# N-Formylaspartic acid

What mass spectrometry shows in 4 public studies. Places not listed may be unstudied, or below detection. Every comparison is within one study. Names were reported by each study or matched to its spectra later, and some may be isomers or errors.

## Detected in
seed (Lens culinaris) — 1 study
feces (Mus musculus) — 1 study
CD8+ T cells (Mus musculus) — 1 study
gut (microbial community with Mus musculus) — 1 study

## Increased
feces of female C57BL/6J mice bearing subcutaneous tumors | high-cellulose purified diet with 8% inulin vs low-fiber purified diet, both with anti-PD-1 | 1.6x (n=6)

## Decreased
activated splenic naive CD8+ T cells from male C57BL/6J mice, cultured with anti-CD3, anti-CD28 and IL-2 for 24 h | G6pd knockout vs G6pd control | 4.3x (n=3)